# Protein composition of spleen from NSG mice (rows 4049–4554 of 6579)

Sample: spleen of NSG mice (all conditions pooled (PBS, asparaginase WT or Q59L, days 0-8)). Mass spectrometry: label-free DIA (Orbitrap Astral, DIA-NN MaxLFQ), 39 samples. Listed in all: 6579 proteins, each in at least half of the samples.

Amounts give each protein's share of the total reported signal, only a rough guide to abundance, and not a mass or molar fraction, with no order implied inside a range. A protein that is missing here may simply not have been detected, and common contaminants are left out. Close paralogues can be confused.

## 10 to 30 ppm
gene	protein name
Aamp	Angio-associated migratory cell protein
Abca3	Phospholipid-transporting ATPase ABCA3
Abcb6	ATP-binding cassette sub-family B member 6
Abcc1	Multidrug resistance-associated protein 1
Abcc4	ATP-binding cassette sub-family C member 4
Abcg1	ATP-binding cassette sub-family G member 1
Abhd4	(Lyso)-N-acylphosphatidylethanolamine lipase
Acad12	Acyl-Coenzyme A dehydrogenase family, member 12
Acap1	Arf-GAP with coiled-coil, ANK repeat and PH domain-containing protein 1
Acbd5	Acyl-CoA-binding domain-containing protein 5
Ackr1	Atypical chemokine receptor 1
Acsf3	Malonate--CoA ligase ACSF3, mitochondrial
Adcy5	Adenylate cyclase type 5
Adissp	Adipose-secreted signaling protein
Afap1	Actin filament-associated protein 1
Agpat5	1-acyl-sn-glycerol-3-phosphate acyltransferase epsilon
Agt	Angiotensinogen
Ahcyl1	S-adenosylhomocysteine hydrolase-like protein 1
Akap7	A-kinase anchor protein 7 isoform gamma
Akap9	A-kinase anchor protein 9
Akr1c19	Aldo-keto reductase family 1, member C19
Alcam	CD166 antigen
Alg9	Alpha-1,2-mannosyltransferase ALG9
Alox15	Polyunsaturated fatty acid lipoxygenase ALOX15
Anapc4	Anaphase-promoting complex subunit 4
Anapc5	Anaphase-promoting complex subunit 5
Angpt1	Angiopoietin-1
Ankmy2	Ankyrin repeat and MYND domain-containing protein 2
Ap3m2	AP-3 complex subunit mu-2
Ap3s2	AP-3 complex subunit sigma-2
Arfgap3	ADP-ribosylation factor GTPase-activating protein 3
Arhgap21	Rho GTPase-activating protein 21
Arih2	E3 ubiquitin-protein ligase ARIH2
Arl2bp	ADP-ribosylation factor-like protein 2-binding protein
Armh3	Armadillo-like helical domain-containing protein 3
Arpin	Arpin
Arpp19	cAMP-regulated phosphoprotein 19
Atad2b	ATPase family, AAA domain containing 2B
Atp2c1	Calcium-transporting ATPase type 2C member 1
Atp6ap2	Renin receptor
Atp9a	Probable phospholipid-transporting ATPase IIA
Aup1	Lipid droplet-regulating VLDL assembly factor AUP1
Aurkb	Aurora kinase B
Babam2	BRISC and BRCA1-A complex member 2
Bag1	BAG family molecular chaperone regulator 1
Bank1	B-cell scaffold protein with ankyrin repeats
Bcar1	Breast cancer anti-estrogen resistance protein 1
Bcas2	Pre-mRNA-splicing factor SPF27
Bcr	Breakpoint cluster region protein
Becn1	Beclin-1
Bloc1s1	Biogenesis of lysosome-related organelles complex 1 subunit 1
Bltp3b	Bridge-like lipid transfer protein family member 3B
Bok	Bcl-2-related ovarian killer protein
Bop1	Ribosome biogenesis protein BOP1
Brcc3	Lys-63-specific deubiquitinase BRCC36
Btd	Biotinidase
C2cd2	C2 domain-containing protein 2
C8g	Complement component C8 gamma chain
Cadm1	Cell adhesion molecule 1
Camkk2	Calcium/calmodulin-dependent protein kinase kinase 2
Cand2	Cullin-associated NEDD8-dissociated protein 2
Carmil1	F-actin-uncapping protein LRRC16A
Cass4	Cas scaffolding protein family member 4
Ccdc86	Coiled-coil domain-containing protein 86
Ccdc88b	Coiled-coil domain-containing protein 88B
Ccna2	Cyclin-A2
Ccnb2	G2/mitotic-specific cyclin-B2
Cd163	Scavenger receptor cysteine-rich type 1 protein M130
Cd1d1	Antigen-presenting glycoprotein CD1d1
Cd207	C-type lectin domain family 4 member K
Cd93	Complement component C1q receptor
Cdc34	Ubiquitin-conjugating enzyme E2 R1
Cdk13	Cyclin-dependent kinase 13
Celf1	CUGBP Elav-like family member 1
Celf2	CUGBP Elav-like family member 2
Cep170b	Centrosomal protein of 170 kDa protein B
Cert1	Ceramide transfer protein
Cfap20	Cilia- and flagella-associated protein 20
Cfd	Complement factor D
Cfhr4	Complement factor H-related 4
Cfi	Complement factor I
Cgnl1	Cingulin-like protein 1
Chd8	Chromodomain-helicase-DNA-binding protein 8
Chid1	Chitinase domain-containing protein 1
Ciao1	Probable cytosolic iron-sulfur protein assembly protein CIAO1
Ciao2a	Cytosolic iron-sulfur assembly component 2A
Cic	Protein capicua homolog
Clec16a	Protein CLEC16A
Clptm1l	Lipid scramblase CLPTM1L
Cmklr1	Chemerin-like receptor 1
Cmtm6	CKLF-like MARVEL transmembrane domain-containing protein 6
Cnot10	CCR4-NOT transcription complex subunit 10
Col4a1	Collagen alpha-1(IV) chain
Col6a6	Collagen alpha-6(VI) chain
Commd10	COMM domain-containing protein 10
Commd3	COMM domain-containing protein 3
Commd9	COMM domain-containing protein 9
Cpb2	Carboxypeptidase B2
Cpd	Carboxypeptidase D
Cpn1	Carboxypeptidase N catalytic chain
Cracdl	Capping protein inhibiting regulator of actin like
Crtap	Cartilage-associated protein
Cspg4	Chondroitin sulfate proteoglycan 4
Ctdsp1	Carboxy-terminal domain RNA polymerase II polypeptide A small phosphatase 1
Ctso	Cathepsin O
Ctu2	Cytoplasmic tRNA 2-thiolation protein 2
Cux1	Homeobox protein cut-like 1
Cyld	Ubiquitin carboxyl-terminal hydrolase CYLD
Cyp27a1	Sterol 26-hydroxylase, mitochondrial
Dab2	Disabled homolog 2
Dapk3	Death-associated protein kinase 3
Dbr1	Lariat debranching enzyme
Dcaf7	DDB1- and CUL4-associated factor 7
Ddx41	Probable ATP-dependent RNA helicase DDX41
Ddx47	Probable ATP-dependent RNA helicase DDX47
Ddx50	ATP-dependent RNA helicase DDX50
Def6	Differentially expressed in FDCP 6
Deptor	DEP domain-containing mTOR-interacting protein
Derpc	Decreased expression in renal and prostate cancer protein
Dgcr8	Microprocessor complex subunit DGCR8
Dhcr7	7-dehydrocholesterol reductase
Dhps	Deoxyhypusine synthase
Dhx37	DEAH (Asp-Glu-Ala-His) box polypeptide 37
Dhx8	ATP-dependent RNA helicase DHX8
Dido1	Death-inducer obliterator 1
Dis3l	DIS3-like exonuclease 1
Dlgap5	Disks large-associated protein 5
Dnajb12	DnaJ homolog subfamily B member 12
Dnajc16	DnaJ homolog subfamily C member 16
Dnttip2	Deoxynucleotidyltransferase terminal-interacting protein 2
Dpep1	Dipeptidase 1
Dram2	DNA damage-regulated autophagy modulator protein 2
Dsp	Desmoplakin
Efhd1	EF-hand domain-containing protein D1
Egln1	Egl nine homolog 1
Eif2d	Eukaryotic translation initiation factor 2D
Elp4	Elongator complex protein 4
Ep300	Histone acetyltransferase p300
Ep400	E1A-binding protein p400
Epm2aip1	EPM2A-interacting protein 1
Ercc4	DNA repair endonuclease XPF
Etv6	Transcription factor ETV6
Evi5l	Ecotropic viral integration site 5 like
Exoc3l2	Exocyst complex component 3-like 2
Fads1	Acyl-CoA (8-3)-desaturase
Fahd1	Oxaloacetate tautomerase FAHD1, mitochondrial
Fam162a	Protein FAM162A
Fam234a	Protein FAM234A
Fam3c	Protein FAM3C
Fam98c	Family with sequence similarity 98, member C
Fat1	FAT atypical cadherin 1
Fblim1	Filamin-binding LIM protein 1
Fbln1	Fibulin-1
Fbxo4	F-box only protein 4
Fcn1	Ficolin-1
Fer	Tyrosine-protein kinase Fer
Fgl2	Fibroleukin
Fibp	Acidic fibroblast growth factor intracellular-binding protein
Fkbp10	Peptidyl-prolyl cis-trans isomerase FKBP10
Fkbp11	Peptidyl-prolyl cis-trans isomerase FKBP11
Flad1	FAD synthase
Fli1	Friend leukemia integration 1 transcription factor
Fnbp4	Formin-binding protein 4
Fndc3a	Fibronectin type-III domain-containing protein 3A
Fpgt	Fucose-1-phosphate guanylyltransferase
Gamt	Guanidinoacetate N-methyltransferase
Garre1	Granule associated Rac and RHOG effector 1
Gemin4	Gem (Nuclear organelle) associated protein 4
Gfer	FAD-linked sulfhydryl oxidase ALR
Ggct	Gamma-glutamylcyclotransferase
Gja1	Gap junction alpha-1 protein
Glipr2	Golgi-associated plant pathogenesis-related protein 1
Glrx5	Glutaredoxin-related protein 5, mitochondrial
Gmip	GEM-interacting protein
Gnao1	Guanine nucleotide-binding protein G(o) subunit alpha
Gpr107	Protein GPR107
Gpx7	Glutathione peroxidase 7
Grk6	G protein-coupled receptor kinase 6
Grsf1	G-rich sequence factor 1
Gse1	Genetic suppressor element 1
Gtf2f2	General transcription factor IIF subunit 2
Gtf2h2	General transcription factor IIH subunit 2
Gtf3c3	General transcription factor IIIC, polypeptide 3
Hacd2	Very-long-chain (3R)-3-hydroxyacyl-CoA dehydratase 2
Haus5	HAUS augmin-like complex subunit 5
Hip1r	Huntingtin-interacting protein 1-related protein
Hmmr	Hyaluronan mediated motility receptor
Hnmt	Histamine N-methyltransferase
Hpgd	15-hydroxyprostaglandin dehydrogenase [NAD(+)]
Hps3	BLOC-2 complex member HPS3
Hscb	Iron-sulfur cluster co-chaperone protein HscB
Hspb8	Heat shock protein beta-8
Hykk	Hydroxylysine kinase
Ibtk	Inhibitor of Bruton tyrosine kinase
Idi1	Isopentenyl-diphosphate Delta-isomerase 1
Inpp5a	Inositol polyphosphate-5-phosphatase A
Inpp5k	Inositol polyphosphate 5-phosphatase K
Ints10	Integrator complex subunit 10
Ints5	Integrator complex subunit 5
Ints9	Integrator complex subunit 9
Irf8	Interferon regulatory factor 8
Irgm2	Immunity-related GTPase family M protein 2
Itga7	Integrin alpha-7
Itgb5	Integrin beta-5
Jak2	Tyrosine-protein kinase JAK2
Kctd10	BTB/POZ domain-containing adapter for CUL3-mediated RhoA degradation protein 3
Kdm3b	Lysine-specific demethylase 3B
Khdrbs3	KH domain-containing, RNA-binding, signal transduction-associated protein 3
Kif3a	Kinesin-like protein KIF3A
Kif3b	Kinesin-like protein KIF3B
Kifap3	Kinesin-associated protein 3
Kifc5b	Kinesin-like protein
Klhl9	Kelch-like protein 9
Kmo	Kynurenine 3-monooxygenase
Ksr1	Kinase suppressor of Ras 1
Kyat1	Kynurenine--oxoglutarate transaminase 1
L2hgdh	L-2-hydroxyglutarate dehydrogenase, mitochondrial
Lactb2	Endoribonuclease LACTB2
Ldlrap1	Low density lipoprotein receptor adapter protein 1
Lig3	DNA ligase 3
Limd1	LIM domain-containing protein 1
Lpar1	Lysophosphatidic acid receptor 1
Lrch4	Leucine-rich repeat and calponin homology domain-containing protein 4
Lrrc32	Transforming growth factor beta activator LRRC32
Lrrc7	Leucine-rich repeat-containing protein 7
Lrrk1	Leucine-rich repeat serine/threonine-protein kinase 1
LRWD1	Leucine-rich repeat and WD repeat-containing protein 1
Lsg1	Large subunit GTPase 1 homolog
Ltv1	Protein LTV1 homolog
Luzp1	Leucine zipper protein 1
Maob	Amine oxidase [flavin-containing] B
Map1b	Microtubule-associated protein 1B
Map3k4	Mitogen-activated protein kinase kinase kinase 4
Mbd3	Methyl-CpG-binding domain protein 3
Mcl1	Induced myeloid leukemia cell differentiation protein Mcl-1 homolog
Mcrip1	Mapk-regulated corepressor-interacting protein 1
Mdc1	Mediator of DNA damage checkpoint protein 1
Med16	Mediator of RNA polymerase II transcription subunit 16
Med28	Mediator of RNA polymerase II transcription subunit 28
Mettl13	eEF1A lysine and N-terminal methyltransferase
Mettl14	N(6)-adenosine-methyltransferase non-catalytic subunit METTL14
Mfge8	Lactadherin
Mical3	[F-actin]-monooxygenase MICAL3
Minpp1	Multiple inositol polyphosphate phosphatase 1
Mios	GATOR2 complex protein MIOS
Mix23	Protein MIX23
Mlh1	DNA mismatch repair protein Mlh1
Mmgt1	ER membrane protein complex subunit 5
Mocs1	Molybdenum cofactor biosynthesis protein 1
Morc2a	ATPase MORC2A
Mpp2	MAGUK p55 subfamily member 2
Mras	Ras-related protein M-Ras
Mrpl20	Large ribosomal subunit protein bL20m
Mrps9	Small ribosomal subunit protein uS9m
Msi2	RNA-binding protein Musashi homolog 2
Msto1	Protein misato homolog 1
Mtfr1l	Mitochondrial fission regulator 1-like
Mtmr12	Myotubularin-related protein 12
Mtpap	Poly(A) RNA polymerase, mitochondrial
Mvd	Diphosphomevalonate decarboxylase
Mvk	Mevalonate kinase
Myo5a	Unconventional myosin-Va
Naa16	N-alpha-acetyltransferase 16, NatA auxiliary subunit
Nav1	Neuron navigator 1
Ncbp2	Nuclear cap-binding protein subunit 2
Nckipsd	NCK-interacting protein with SH3 domain
Ncor1	Nuclear receptor corepressor 1
Ndufab1	Acyl carrier protein, mitochondrial
Ndufaf1	Complex I intermediate-associated protein 30, mitochondrial
Ndufaf3	NADH dehydrogenase [ubiquinone] 1 alpha subcomplex assembly factor 3
Nelfa	Negative elongation factor A
Nfam1	NFAT activation molecule 1
Nfia	Nuclear factor 1 A-type
Nfkb2	Nuclear factor NF-kappa-B p100 subunit
Ngly1	Peptide-N(4)-(N-acetyl-beta-glucosaminyl)asparagine amidase
Nipbl	Nipped-B-like protein
Nmd3	60S ribosomal export protein NMD3
Noc3l	Nucleolar complex protein 3 homolog
Npc1	NPC intracellular cholesterol transporter 1
Nt5dc1	5'-nucleotidase domain-containing protein 1
Nub1	NEDD8 ultimate buster 1
Nubpl	Iron-sulfur cluster transfer protein NUBPL
Nup35	Nucleoporin NUP35
Nup37	Nucleoporin Nup37
Nup62	Nuclear pore glycoprotein p62
Nvl	Nuclear valosin-containing protein-like
Oas1a	2'-5'-oligoadenylate synthase 1A
Ocrl	Inositol polyphosphate 5-phosphatase OCRL
Olfml3	Olfactomedin-like protein 3
Otub2	Ubiquitin thioesterase OTUB2
Otud4	OTU domain-containing protein 4
Otud5	OTU domain-containing protein 5
Otulinl	Inactive ubiquitin thioesterase OTULINL
Oxsm	3-oxoacyl-[acyl-carrier-protein] synthase, mitochondrial
Paf1	RNA polymerase II-associated factor 1 homolog
Pak4	Serine/threonine-protein kinase PAK 4
Pam	Peptidyl-glycine alpha-amidating monooxygenase
Pan2	PAN2-PAN3 deadenylation complex catalytic subunit Pan2
Parl	Presenilin-associated rhomboid-like protein, mitochondrial
Parn	Poly(A)-specific ribonuclease PARN
Parp10	Protein mono-ADP-ribosyltransferase PARP10
Parp4	Protein mono-ADP-ribosyltransferase PARP4
Pars2	Probable proline--tRNA ligase, mitochondrial
Patl1	Protein PAT1 homolog 1
Pcid2	PCI domain-containing protein 2
Pcm1	Pericentriolar material 1 protein
Pdgfra	Platelet-derived growth factor receptor alpha
Pdzd8	PDZ domain-containing protein 8
Peak1	Inactive tyrosine-protein kinase PEAK1
Pex3	Peroxisomal biogenesis factor 3
Pex5	Peroxisomal targeting signal 1 receptor
Pfkfb3	6-phosphofructo-2-kinase/fructose-2,6-biphosphatase 3
Pgap1	GPI inositol-deacylase
Phf3	PHD finger protein 3
Phldb2	Pleckstrin homology-like domain family B member 2
Phospho1	Phosphoethanolamine/phosphocholine phosphatase
Pik3ca	Phosphatidylinositol 4,5-bisphosphate 3-kinase catalytic subunit alpha isoform
Pik3cd	Phosphatidylinositol 4,5-bisphosphate 3-kinase catalytic subunit delta isoform
Pithd1	PITH domain-containing protein 1
Pla2g4c	Cytosolic phospholipase A2 gamma
Plcb2	1-phosphatidylinositol 4,5-bisphosphate phosphodiesterase beta-2
Plekha2	Pleckstrin homology domain-containing family A member 2
Plekhf1	Pleckstrin homology domain-containing family F member 1
Pno1	RNA-binding protein PNO1
Pogz	Pogo transposable element with ZNF domain
Polr1a	DNA-directed RNA polymerase I subunit RPA1
Polr2c	DNA-directed RNA polymerase II subunit RPB3
Polr3f	DNA-directed RNA polymerase III subunit RPC6
Pop1	Processing of 1, ribonuclease P/MRP family, (S. cerevisiae)
Ppie	Peptidyl-prolyl cis-trans isomerase E
Ppp3cb	Serine/threonine-protein phosphatase 2B catalytic subunit beta isoform
Ppp4r2	Serine/threonine-protein phosphatase 4 regulatory subunit 2
Ppp6r2	Serine/threonine-protein phosphatase 6 regulatory subunit 2
Proc	Vitamin K-dependent protein C
Prpf38a	Pre-mRNA-splicing factor 38A
Prss2	Anionic trypsin-2
Pten	Phosphatidylinositol 3,4,5-trisphosphate 3-phosphatase and dual-specificity protein phosphatase PTEN
Pus7l	Pseudouridylate synthase PUS7L
Pwp1	Periodic tryptophan protein 1 homolog
Pxn	Paxillin
Qtrt1	Queuine tRNA-ribosyltransferase catalytic subunit 1
Qtrt2	Queuine tRNA-ribosyltransferase accessory subunit 2
Rab11fip5	Rab11 family-interacting protein 5
Rab23	Ras-related protein Rab-23
Rabgef1	Rab5 GDP/GTP exchange factor
Rad51ap1	RAD51-associated protein 1
Rae1	mRNA export factor
Ralb	Ras-related protein Ral-B
Ralbp1	RalA-binding protein 1
Ranbp9	Ran-binding protein 9
Rassf2	Ras association domain-containing protein 2
Rassf4	Ras association domain-containing protein 4
Rbck1	RanBP-type and C3HC4-type zinc finger-containing protein 1
Rbm15	RNA-binding protein 15
Rbm7	RNA-binding protein 7
Rbpj	Recombining binding protein suppressor of hairless
Rbsn	Rabenosyn-5
Rdh13	Retinol dehydrogenase 13
Reps1	RalBP1-associated Eps domain-containing protein 1
Rfc1	Replication factor C subunit 1
Riox2	Ribosomal oxygenase 2
Ripor1	Rho family-interacting cell polarization regulator 1
Rmdn1	Regulator of microtubule dynamics protein 1
Rmnd5a	E3 ubiquitin-protein ligase RMND5A
Rnf2	E3 ubiquitin-protein ligase RING2
RO60	RNA-binding protein Ro60
Rps6kb1	Ribosomal protein S6 kinase beta-1
Rps6kc1	Ribosomal protein S6 kinase delta-1
Rrp1	Ribosomal RNA processing protein 1 homolog A
Rrp12	RRP12-like protein
Rttn	Rotatin
Rufy2	RUN and FYVE domain-containing protein 2
Rwdd1	RWD domain-containing protein 1
Rwdd4	RWD domain-containing protein 4
S100a16	Protein S100-A16
Saal1	Protein SAAL1
Sap130	Histone deacetylase complex subunit SAP130
Sars2	Serine--tRNA ligase, mitochondrial
Scarf2	Scavenger receptor class F member 2
Scfd2	Sec1 family domain-containing protein 2
Sco1	Protein SCO1 homolog, mitochondrial
Sec62	Translocation protein SEC62
Senp3	Sentrin-specific protease 3
Septin1	Septin-1
Serpina10	Protein Z-dependent protease inhibitor
Serpina6	Corticosteroid-binding globulin
Serpinb2	Plasminogen activator inhibitor 2, macrophage
Setd1a	Histone-lysine N-methyltransferase SETD1A
Sgce	Epsilon-sarcoglycan
Sh2d4a	SH2 domain-containing protein 4A
Sh3pxd2b	SH3 and PX domain-containing protein 2B
Shpk	Sedoheptulokinase
Sil1	Nucleotide exchange factor SIL1
Slc12a9	Solute carrier family 12 member 9
Slc17a2	Sodium-dependent phosphate transport protein 3
Slc25a42	Mitochondrial coenzyme A transporter SLC25A42
Slc27a4	Long-chain fatty acid transport protein 4
Slc29a3	Equilibrative nucleoside transporter 3
Slc2a1	Solute carrier family 2, facilitated glucose transporter member 1
Slc4a1ap	Solute carrier family 4 (anion exchanger), member 1, adaptor protein
Sltm	SAFB-like transcription modulator
Smad3	Mothers against decapentaplegic homolog 3
Smarcad1	SWI/SNF-related matrix-associated actin-dependent regulator of chromatin subfamily A containing DEAD/H box 1
Smg6	Telomerase-binding protein EST1A
Smpd2	Sphingomyelin phosphodiesterase 2
Snrk	SNF-related serine/threonine-protein kinase
Snrpf	Small nuclear ribonucleoprotein F
Snx30	Sorting nexin-30
Sort1	Sortilin
Sp110	Sp110 nuclear body protein
Spg21	Maspardin
Sphk2	Sphingosine kinase 2
Srpk1	SRSF protein kinase 1
Srxn1	Sulfiredoxin-1
Ssna1	Microtubule nucleation factor SSNA1
Ssu72	RNA polymerase II subunit A C-terminal domain phosphatase SSU72
Stambp	STAM-binding protein
Stim2	Stromal interaction molecule 2
Stk26	Serine/threonine-protein kinase 26
Stk38l	Serine/threonine-protein kinase 38-like
Strn3	Striatin-3
Stx8	Syntaxin-8
Sun1	SUN domain-containing protein 1
Suox	Sulfite oxidase, mitochondrial
Tal1	T-cell acute lymphocytic leukemia protein 1 homolog
Tamm41	Phosphatidate cytidylyltransferase, mitochondrial
Tanc1	Protein TANC1
Tatdn1	Deoxyribonuclease TATDN1
Tbc1d22a	TBC1 domain family member 22A
Tbc1d24	TBC1 domain family member 24
Tbcc	Tubulin-specific chaperone C
Tbck	TBC domain-containing protein kinase-like protein
Tcf25	Ribosome quality control complex subunit TCF25
Tcp11l1	T-complex protein 11-like protein 1
Tenm4	Teneurin-4
Tex264	Testis-expressed protein 264 homolog
Tfb1m	Dimethyladenosine transferase 1, mitochondrial
Tgfbrap1	Transforming growth factor-beta receptor-associated protein 1
Thada	tRNA (32-2'-O)-methyltransferase regulator THADA
Thoc3	THO complex subunit 3
Timm23	Mitochondrial import inner membrane translocase subunit Tim23
Tmem165	Putative divalent cation/proton antiporter TMEM165
Tmem175	Endosomal/lysosomal proton channel TMEM175
Tmem245	Transmembrane protein 245
Tmem40	Transmembrane protein 40
Tmem41b	Transmembrane protein 41B
Tmem63a	Mechanosensitive cation channel TMEM63A
Tmf1	TATA element modulatory factor
Tmlhe	Trimethyllysine dioxygenase, mitochondrial
Tmppe	Transmembrane protein with metallophosphoesterase domain
Top2a	DNA topoisomerase 2-alpha
Top2b	DNA topoisomerase 2-beta
Tor1a	Torsin-1A
Tor1aip2	Torsin-1A-interacting protein 2
Trafd1	TRAF-type zinc finger domain-containing protein 1
Trim58	E3 ubiquitin-protein ligase TRIM58
Trmt1	tRNA (guanine(26)-N(2))-dimethyltransferase
Tsc2	Tuberin
Tsr2	Pre-rRNA-processing protein TSR2 homolog
Ttc1	Tetratricopeptide repeat protein 1
Ttc27	Tetratricopeptide repeat protein 27
Tusc3	Dolichyl-diphosphooligosaccharide--protein glycosyltransferase subunit TUSC3
Txlng	Gamma-taxilin
Txn2	Thioredoxin, mitochondrial
Txnip	Thioredoxin-interacting protein
Txnl4a	Thioredoxin-like protein 4A
Ube2b	Ubiquitin-conjugating enzyme E2 B
Ube2g2	Ubiquitin-conjugating enzyme E2 G2
Ube2t	Ubiquitin-conjugating enzyme E2 T
Ube2v1	Ubiquitin-conjugating enzyme E2 variant 1
Ubr5	E3 ubiquitin-protein ligase UBR5
Ubr7	Putative E3 ubiquitin-protein ligase UBR7
Ubxn6	UBX domain-containing protein 6
Unc13d	Protein unc-13 homolog D
Unc93b1	Protein unc-93 homolog B1
Upf3b	UPF3 regulator of nonsense transcripts homolog B (yeast)
Uprt	Uracil phosphoribosyltransferase homolog
Uqcc1	Ubiquinol-cytochrome c reductase complex assembly factor 1
Urm1	Ubiquitin-related modifier 1
Usp6nl	USP6 N-terminal-like protein
Uvrag	UV radiation resistance-associated protein
Vamp2	Vesicle-associated membrane protein 2
Vars2	Valine--tRNA ligase, mitochondrial
Vps13d	Vacuolar protein sorting 13D
Vps41	Vacuolar protein sorting-associated protein 41 homolog
Vps4a	Vacuolar protein sorting-associated protein 4A
Vps8	Vacuolar protein sorting-associated protein 8 homolog
Wdfy2	WD repeat and FYVE domain-containing protein 2
Wdr13	WD repeat-containing protein 13
Wdr45	WD repeat domain phosphoinositide-interacting protein 4
Wdr70	WD repeat-containing protein 70
Wipi1	WD repeat domain phosphoinositide-interacting protein 1
Ythdf1	YTH domain-containing family protein 1
Yy1	Transcriptional repressor protein YY1
Zbp1	Z-DNA-binding protein 1
Zc3h4	Zinc finger CCCH domain-containing protein 4
Zc3h7b	Zinc finger CCCH type containing 7B
Zeb2	Zinc finger E-box-binding homeobox 2
Zfand1	AN1-type zinc finger protein 1
Zfyve1	Zinc finger FYVE domain-containing protein 1
Zmynd8	Zinc finger, MYND-type containing 8
Znf592	Zinc finger protein 592
Znf622	Cytoplasmic 60S subunit biogenesis factor ZNF622
Zng1	Zinc-regulated GTPase metalloprotein activator 1
Zw10	Centromere/kinetochore protein zw10 homolog
Zyg11b	Protein zyg-11 homolog B